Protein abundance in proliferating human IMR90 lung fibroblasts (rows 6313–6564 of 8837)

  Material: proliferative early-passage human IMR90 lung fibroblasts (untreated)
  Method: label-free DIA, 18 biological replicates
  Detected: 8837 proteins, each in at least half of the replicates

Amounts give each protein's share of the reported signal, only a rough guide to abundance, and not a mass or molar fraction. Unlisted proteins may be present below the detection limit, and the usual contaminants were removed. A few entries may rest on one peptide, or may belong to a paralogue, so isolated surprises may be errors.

gene	accession	description	share (ppm)	found_in
ABCB6	Q9NP58	ATP-binding cassette sub-family B member 6	3.6	18/18
DTX2	Q86UW9	Probable E3 ubiquitin-protein ligase DTX2	3.6	16/18
PHRF1	Q9P1Y6	PHD and RING finger domain-containing protein 1	3.6	18/18
UBE2F	Q969M7	NEDD8-conjugating enzyme UBE2F	3.6	13/18
HMGCR	P04035	3-hydroxy-3-methylglutaryl-coenzyme A reductase	3.6	18/18
MFSD11	O43934	UNC93-like protein MFSD11	3.6	15/18
DGCR2	P98153	Integral membrane protein DGCR2/IDD	3.6	16/18
AKR1C2	P52895	Aldo-keto reductase family 1 member C2	3.6	15/18
APH1A	Q96BI3	Gamma-secretase subunit APH-1A	3.6	18/18
RIC8B	Q9NVN3	Chaperone Ric-8B	3.6	17/18
ARHGEF28	Q8N1W1	Rho guanine nucleotide exchange factor 28	3.6	17/18
B4GALT3	O60512	Beta-1,4-galactosyltransferase 3	3.6	18/18
DCLK2	Q8N568	Serine/threonine-protein kinase DCLK2	3.6	18/18
ZNHIT3	Q15649	Zinc finger HIT domain-containing protein 3	3.6	18/18
EML5	Q05BV3	Echinoderm microtubule-associated protein-like 5	3.6	15/18
ATAD3B	Q5T9A4	ATPase family AAA domain-containing protein 3B	3.6	15/18
RAB4B	P61018	Ras-related protein Rab-4B	3.6	18/18
DMXL2	Q8TDJ6	DmX-like protein 2	3.6	18/18
RNF13	O43567	E3 ubiquitin-protein ligase RNF13	3.6	15/18
NUSAP1	Q9BXS6	Nucleolar and spindle-associated protein 1	3.6	18/18
MAN2A2	P49641	Alpha-mannosidase 2x	3.6	18/18
PRSS12	P56730	Neurotrypsin	3.6	18/18
CD55	P08174	Complement decay-accelerating factor	3.6	12/18
PCF11	O94913	Pre-mRNA cleavage complex 2 protein Pcf11	3.6	18/18
PNISR	Q8TF01	Arginine/serine-rich protein PNISR	3.6	15/18
ACTR5	Q9H9F9	Actin-related protein 5	3.6	18/18
PACC1	Q9H813	Proton-activated chloride channel	3.6	18/18
LRP11	Q86VZ4	Low-density lipoprotein receptor-related protein 11	3.6	17/18
DTL	Q9NZJ0	Denticleless protein homolog	3.6	18/18
FBXO28	Q9NVF7	F-box only protein 28	3.5	17/18
MAF1	Q9H063	Repressor of RNA polymerase III transcription MAF1 homolog	3.5	13/18
CACNB3	P54284	Voltage-dependent L-type calcium channel subunit beta-3	3.5	18/18
CCDC8	Q9H0W5	Coiled-coil domain-containing protein 8	3.5	18/18
CREG1	O75629	Protein CREG1	3.5	13/18
TAF5	Q15542	Transcription initiation factor TFIID subunit 5	3.5	18/18
TRIM65	Q6PJ69	E3 ubiquitin-protein ligase TRIM65	3.5	17/18
HAL	P42357	Histidine ammonia-lyase	3.5	15/18
P4HTM	Q9NXG6	Transmembrane prolyl 4-hydroxylase	3.5	17/18
MALSU1	Q96EH3	Mitochondrial assembly of ribosomal large subunit protein 1	3.5	18/18
MAB21L2	Q9Y586	Protein mab-21-like 2	3.5	16/18
TMEM208	Q9BTX3	Transmembrane protein 208	3.5	13/18
PLEKHG4	Q58EX7	Puratrophin-1	3.5	17/18
UQCR11	O14957	Cytochrome b-c1 complex subunit 10	3.5	15/18
SYS1	Q8N2H4	Protein SYS1 homolog	3.5	16/18
AZI2	Q9H6S1	5-azacytidine-induced protein 2	3.5	18/18
PRDM10	Q9NQV6	PR domain zinc finger protein 10	3.5	18/18
GUF1	Q8N442	Translation factor GUF1, mitochondrial	3.5	18/18
UIMC1	Q96RL1	BRCA1-A complex subunit RAP80	3.5	16/18
ARF3	P61204	ADP-ribosylation factor 3	3.5	17/18
CDC37L1	Q7L3B6	Hsp90 co-chaperone Cdc37-like 1	3.5	16/18
STK38L	Q9Y2H1	Serine/threonine-protein kinase 38-like	3.5	17/18
MTO1	Q9Y2Z2	5-taurinomethyluridine-[tRNA] synthase subunit MTO1, mitochondrial	3.5	18/18
CEP135	Q66GS9	Centrosomal protein of 135 kDa	3.5	17/18
TRIM14	Q14142	Tripartite motif-containing protein 14	3.5	16/18
RAMAC	Q9BTL3	RNA guanine-N7 methyltransferase activating subunit	3.5	14/18
ZMYM2	Q9UBW7	Zinc finger MYM-type protein 2	3.5	18/18
THBS2	P35442	Thrombospondin-2	3.5	18/18
GFER	P55789	FAD-linked sulfhydryl oxidase ALR	3.4	13/18
NME6	O75414	Nucleoside diphosphate kinase 6	3.4	18/18
C2CD2L	O14523	Phospholipid transfer protein C2CD2L	3.4	18/18
SESTD1	Q86VW0	SEC14 domain and spectrin repeat-containing protein 1	3.4	18/18
MLYCD	O95822	Malonyl-CoA decarboxylase, mitochondrial	3.4	17/18
LIFR	P42702	Leukemia inhibitory factor receptor	3.4	17/18
SPINDOC	Q9BUA3	Spindlin interactor and repressor of chromatin-binding protein	3.4	18/18
FN3K	Q9H479	Fructosamine-3-kinase	3.4	15/18
MLPH	Q9BV36	Melanophilin	3.4	18/18
BMP10	O95393	Bone morphogenetic protein 10	3.4	18/18
RNF19A	Q9NV58	E3 ubiquitin-protein ligase RNF19A	3.4	14/18
MINDY2	Q8NBR6	Ubiquitin carboxyl-terminal hydrolase MINDY-2	3.4	14/18
SLC37A2	Q8TED4	Glucose-6-phosphate exchanger SLC37A2	3.4	13/18
TCF12	Q99081	Transcription factor 12	3.4	18/18
ALKBH6	Q3KRA9	Probable RNA/DNA demethylase ALKBH6	3.4	18/18
CNTN1	Q12860	Contactin-1	3.4	13/18
CHEK2	O96017	Serine/threonine-protein kinase Chk2	3.4	15/18
GRK6	P43250	G protein-coupled receptor kinase 6	3.4	18/18
TMLHE	Q9NVH6	Trimethyllysine dioxygenase, mitochondrial	3.4	18/18
WWC2	Q6AWC2	Protein WWC2	3.4	18/18
PRR12	Q9ULL5	Proline-rich protein 12	3.4	18/18
PPP1R11	O60927	E3 ubiquitin-protein ligase PPP1R11	3.4	18/18
CBLL1	Q75N03	E3 ubiquitin-protein ligase Hakai	3.4	18/18
DPH6	Q7L8W6	Diphthine--ammonia ligase	3.4	18/18
C6orf132	Q5T0Z8	Uncharacterized protein C6orf132	3.4	14/18
RPUSD3	Q6P087	Mitochondrial mRNA pseudouridine synthase RPUSD3	3.4	16/18
THAP12	O43422	52 kDa repressor of the inhibitor of the protein kinase	3.4	15/18
KIAA0319L	Q8IZA0	Dyslexia-associated protein KIAA0319-like protein	3.4	18/18
TXNL4B	Q9NX01	Thioredoxin-like protein 4B	3.4	16/18
ZNF629	Q9UEG4	Zinc finger protein 629	3.3	18/18
TRPT1	Q86TN4	tRNA 2'-phosphotransferase 1	3.3	18/18
ZBTB11	O95625	Zinc finger and BTB domain-containing protein 11	3.3	18/18
CWC25	Q9NXE8	Pre-mRNA-splicing factor CWC25 homolog	3.3	17/18
GCFC2	P16383	Intron Large complex component GCFC2	3.3	18/18
NFATC2IP	Q8NCF5	NFATC2-interacting protein	3.3	18/18
RHOJ	Q9H4E5	Rho-related GTP-binding protein RhoJ	3.3	15/18
GMEB1	Q9Y692	Glucocorticoid modulatory element-binding protein 1	3.3	18/18
TMEM68	Q96MH6	DGAT1/2-independent enzyme synthesizing storage lipids	3.3	18/18
ZCRB1	Q8TBF4	Zinc finger CCHC-type and RNA-binding motif-containing protein 1	3.3	18/18
MACROD1	Q9BQ69	ADP-ribose glycohydrolase MACROD1	3.3	17/18
MRPL34	Q9BQ48	Large ribosomal subunit protein bL34m	3.3	17/18
NOCT	Q9UK39	Nocturnin	3.3	18/18
MARS2	Q96GW9	Methionine--tRNA ligase, mitochondrial	3.3	18/18
MON1B	Q7L1V2	Vacuolar fusion protein MON1 homolog B	3.3	18/18
PRUNE1	Q86TP1	Exopolyphosphatase PRUNE1	3.3	18/18
AHR	P35869	Aryl hydrocarbon receptor	3.3	17/18
SARAF	Q96BY9	Store-operated calcium entry-associated regulatory factor	3.3	14/18
CINP	Q9BW66	Cyclin-dependent kinase 2-interacting protein	3.3	14/18
GMPR	P36959	GMP reductase 1	3.3	17/18
DCUN1D4	Q92564	DCN1-like protein 4	3.3	18/18
HLA-E	P13747	HLA class I histocompatibility antigen, alpha chain E	3.3	16/18
MFSD4B	Q5TF39	Sodium-dependent glucose transporter 1	3.3	15/18
NPRL3	Q12980	GATOR1 complex protein NPRL3	3.3	18/18
EAF1	Q96JC9	ELL-associated factor 1	3.3	18/18
TNRC6C	Q9HCJ0	Trinucleotide repeat-containing gene 6C protein	3.3	14/18
CDYL	Q9Y232	Chromodomain Y-like protein	3.3	18/18
GTF2H3	Q13889	General transcription factor IIH subunit 3	3.2	18/18
PITPNC1	Q9UKF7	Cytoplasmic phosphatidylinositol transfer protein 1	3.2	18/18
IFT172	Q9UG01	Intraflagellar transport protein 172 homolog	3.2	17/18
SH3BP1	Q9Y3L3	SH3 domain-binding protein 1	3.2	18/18
RPGRIP1L	Q68CZ1	Protein fantom	3.2	14/18
ZNF346	Q9UL40	Zinc finger protein 346	3.2	18/18
SH3BP2	P78314	SH3 domain-binding protein 2	3.2	18/18
DOCK4	Q8N1I0	Dedicator of cytokinesis protein 4	3.2	17/18
ZFP64	Q9NTW7	Zinc finger protein 64	3.2	13/18
E2F4	Q16254	Transcription factor E2F4	3.2	18/18
GNG2	P59768	Guanine nucleotide-binding protein G(I)/G(S)/G(O) subunit gamma-2	3.2	18/18
RLIM	Q9NVW2	E3 ubiquitin-protein ligase RLIM	3.2	17/18
CDCA3	Q99618	Cell division cycle-associated protein 3	3.2	18/18
MEN1	O00255	Menin	3.2	18/18
FOXP4	Q8IVH2	Forkhead box protein P4	3.2	17/18
CLSPN	Q9HAW4	Claspin	3.2	17/18
PAFAH2	Q99487	Platelet-activating factor acetylhydrolase 2, cytoplasmic	3.2	18/18
ZNHIT6	Q9NWK9	Box C/D snoRNA protein 1	3.2	18/18
DSCC1	Q9BVC3	Sister chromatid cohesion protein DCC1	3.2	18/18
TIMM10	P62072	Mitochondrial import inner membrane translocase subunit Tim10	3.2	17/18
TMEM9B	Q9NQ34	Transmembrane protein 9B	3.2	13/18
KLHL7	Q8IXQ5	Kelch-like protein 7	3.2	16/18
ACAP3	Q96P50	Arf-GAP with coiled-coil, ANK repeat and PH domain-containing protein 3	3.2	18/18
ARVCF	O00192	Splicing regulator ARVCF	3.2	18/18
STXBP6	Q8NFX7	Syntaxin-binding protein 6	3.2	15/18
PLEKHM1	Q9Y4G2	Pleckstrin homology domain-containing family M member 1	3.2	18/18
MTRF1L	Q9UGC7	Peptide chain release factor 1-like, mitochondrial	3.2	15/18
NUDT22	Q9BRQ3	Uridine diphosphate glucose pyrophosphatase NUDT22	3.2	12/18
REPIN1	Q9BWE0	DNA-binding protein REPIN1	3.2	17/18
PEX6	Q13608	Peroxisomal ATPase PEX6	3.2	18/18
SGCB	Q16585	Beta-sarcoglycan	3.2	18/18
DMAC2L	Q99766	ATP synthase subunit s, mitochondrial	3.1	18/18
RGS19	P49795	Regulator of G-protein signaling 19	3.1	17/18
SEL1L3	Q68CR1	Protein sel-1 homolog 3	3.1	18/18
SLC36A4	Q6YBV0	Neutral amino acid uniporter 4	3.1	16/18
HERC3	Q15034	Probable E3 ubiquitin-protein ligase HERC3	3.1	17/18
ZBTB33	Q86T24	Transcriptional regulator Kaiso	3.1	17/18
B3GALNT1	O75752	UDP-GalNAc:beta-1,3-N-acetylgalactosaminyltransferase 1	3.1	16/18
LIN54	Q6MZP7	Protein lin-54 homolog	3.1	18/18
FBH1	Q8NFZ0	F-box DNA helicase 1	3.1	18/18
FBLN5	Q9UBX5	Fibulin-5	3.1	17/18
CCNT2	O60583	Cyclin-T2	3.1	17/18
SDE2	Q6IQ49	Splicing regulator SDE2	3.1	18/18
SYNJ2BP	P57105	Synaptojanin-2-binding protein	3.1	17/18
NPHP3	Q7Z494	Nephrocystin-3	3.1	18/18
HFE	Q30201	Hereditary hemochromatosis protein	3.1	16/18
BACH1	O14867	Transcription regulator protein BACH1	3.1	16/18
SLC9A8	Q9Y2E8	Sodium/hydrogen exchanger 8	3.1	17/18
DUSP10	Q9Y6W6	Dual specificity protein phosphatase 10	3.1	17/18
DNAL1	Q4LDG9	Dynein axonemal light chain 1	3.1	15/18
LCAT	P04180	Phosphatidylcholine-sterol acyltransferase	3.1	11/18
LZTS2	Q9BRK4	Leucine zipper putative tumor suppressor 2	3.1	18/18
LRRC17	Q8N6Y2	Leucine-rich repeat-containing protein 17	3.1	18/18
FAM222B	Q8WU58	Protein FAM222B	3.1	13/18
OAF	Q86UD1	Out at first protein homolog	3.1	14/18
GTF3C6	Q969F1	General transcription factor 3C polypeptide 6	3.1	13/18
FBXL8	Q96CD0	F-box/LRR-repeat protein 8	3.1	18/18
BLOC1S6	Q9UL45	Biogenesis of lysosome-related organelles complex 1 subunit 6	3.1	12/18
FGD1	P98174	FYVE, RhoGEF and PH domain-containing protein 1	3.1	18/18
KLHDC3	Q9BQ90	Kelch domain-containing protein 3	3.1	17/18
ZHX2	Q9Y6X8	Zinc fingers and homeoboxes protein 2	3.1	15/18
NFAT5	O94916	Nuclear factor of activated T-cells 5	3.1	18/18
PPP1R3D	O95685	Protein phosphatase 1 regulatory subunit 3D	3.1	18/18
CDK5RAP1	Q96SZ6	Mitochondrial tRNA methylthiotransferase CDK5RAP1	3.1	18/18
GPN2	Q9H9Y4	GPN-loop GTPase 2	3.1	14/18
LIMS2	Q7Z4I7	LIM and senescent cell antigen-like-containing domain protein 2	3.1	15/18
VARS2	Q5ST30	Valine--tRNA ligase, mitochondrial	3.1	18/18
C6orf120	Q7Z4R8	UPF0669 protein C6orf120	3.1	17/18
NAP1L5	Q96NT1	Nucleosome assembly protein 1-like 5	3.1	17/18
PDK2	Q15119	[Pyruvate dehydrogenase (acetyl-transferring)] kinase isozyme 2, mitochondrial	3.1	15/18
ZNF592	Q92610	Zinc finger protein 592	3.1	18/18
HOXA5	P20719	Homeobox protein Hox-A5	3.1	18/18
CASC3	O15234	Protein CASC3	3.1	15/18
DERPC	P0CG12	Decreased expression in renal and prostate cancer protein	3.1	18/18
BNIP3	Q12983	BCL2/adenovirus E1B 19 kDa protein-interacting protein 3	3	17/18
MARCHF6	O60337	E3 ubiquitin-protein ligase MARCHF6	3	18/18
GCSH	P23434	Glycine cleavage system H protein, mitochondrial	3	15/18
MPV17	P39210	Mitochondrial inner membrane protein Mpv17	3	15/18
C18orf21	Q32NC0	UPF0711 protein C18orf21	3	18/18
WDR20	Q8TBZ3	WD repeat-containing protein 20	3	18/18
RASSF1	Q9NS23	Ras association domain-containing protein 1	3	17/18
PMS2	P54278	Mismatch repair endonuclease PMS2	3	17/18
BRI3BP	Q8WY22	BRI3-binding protein	3	18/18
FHIP1B	Q8N612	FHF complex subunit HOOK-interacting protein 1B	3	18/18
TADA3	O75528	Transcriptional adapter 3	3	17/18
UPRT	Q96BW1	Uracil phosphoribosyltransferase homolog	3	18/18
SPRYD3	Q8NCJ5	SPRY domain-containing protein 3	3	17/18
MMAB	Q96EY8	Corrinoid adenosyltransferase MMAB	3	18/18
C12orf4	C12orf4		3	18/18
MICU3	Q86XE3	Calcium uptake protein 3, mitochondrial	3	17/18
DGKQ	P52824	Diacylglycerol kinase theta	3	17/18
CENPN	Q96H22	Centromere protein N	3	15/18
ATP11A	P98196	Phospholipid-transporting ATPase IH	3	17/18
SMIM20	Q8N5G0	Small integral membrane protein 20	3	17/18
FCHSD2	O94868	F-BAR and double SH3 domains protein 2	3	18/18
NRK	Q7Z2Y5	Nik-related protein kinase	3	18/18
CSNK1G3	Q9Y6M4	Casein kinase I isoform gamma-3	3	18/18
CABIN1	Q9Y6J0	Calcineurin-binding protein cabin-1	3	18/18
ATP11B	Q9Y2G3	Phospholipid-transporting ATPase IF	3	18/18
ABCC10	Q5T3U5	ATP-binding cassette sub-family C member 10	3	16/18
YBEY	P58557	Endoribonuclease YbeY	3	16/18
ADGRL2	O95490	Adhesion G protein-coupled receptor L2	3	17/18
CENPT	Q96BT3	Centromere protein T	3	14/18
BAG4	O95429	BAG family molecular chaperone regulator 4	2.9	18/18
SLC20A2	Q08357	Sodium-dependent phosphate transporter 2	2.9	18/18
SELENOM	Q8WWX9	Selenoprotein M	2.9	17/18
EPB41	P11171	Protein 4.1	2.9	18/18
WNT5B	Q9H1J7	Protein Wnt-5b	2.9	18/18
REEP6	Q96HR9	Receptor expression-enhancing protein 6	2.9	14/18
HACE1	Q8IYU2	E3 ubiquitin-protein ligase HACE1	2.9	18/18
MMADHC	Q9H3L0	Cobalamin trafficking protein CblD	2.9	18/18
ARRB1	P49407	Beta-arrestin-1	2.9	16/18
MBD2	Q9UBB5	Methyl-CpG-binding domain protein 2	2.9	18/18
USB1	Q9BQ65	U6 snRNA phosphodiesterase 1	2.9	13/18
AFF3	P51826	AF4/FMR2 family member 3	2.9	9/18
TRAF7	Q6Q0C0	E3 ubiquitin-protein ligase TRAF7	2.9	18/18
MAPK7	Q13164	Mitogen-activated protein kinase 7	2.9	18/18
DGCR8	Q8WYQ5	Microprocessor complex subunit DGCR8	2.9	18/18
POF1B	Q8WVV4	Protein POF1B	2.9	12/18
ALS2	Q96Q42	Alsin	2.9	18/18
TMEM132A	Q24JP5	Transmembrane protein 132A	2.9	18/18
CC2D2A	Q9P2K1	Coiled-coil and C2 domain-containing protein 2A	2.9	14/18
MDFIC	Q9P1T7	MyoD family inhibitor domain-containing protein	2.9	18/18
DCBLD1	Q8N8Z6	Discoidin, CUB and LCCL domain-containing protein 1	2.9	15/18
LIX1L	Q8IVB5	LIX1-like protein	2.9	18/18
DCAF4	Q8WV16	DDB1- and CUL4-associated factor 4	2.9	16/18
GDE1	Q9NZC3	Glycerophosphodiester phosphodiesterase 1	2.9	18/18
MBNL2	Q5VZF2	Muscleblind-like protein 2	2.9	15/18
HSP90AA2P	Q14568	Heat shock protein HSP 90-alpha A2	2.9	15/18
PIBF1	Q8WXW3	Progesterone-induced-blocking factor 1	2.9	18/18
FLRT2	O43155	Leucine-rich repeat transmembrane protein FLRT2	2.9	15/18
GRAMD2B	Q96HH9	GRAM domain-containing protein 2B	2.9	18/18
TNKS	O95271	Poly [ADP-ribose] polymerase tankyrase-1	2.9	15/18
SPOP	O43791	Speckle-type POZ protein	2.9	16/18
CENPH	Q9H3R5	Centromere protein H	2.8	16/18
WDR89	Q96FK6	WD repeat-containing protein 89	2.8	18/18
PLEKHO1	Q53GL0	Pleckstrin homology domain-containing family O member 1	2.8	18/18
AREL1	O15033	Apoptosis-resistant E3 ubiquitin protein ligase 1	2.8	16/18
CDO1	Q16878	Cysteine dioxygenase type 1	2.8	15/18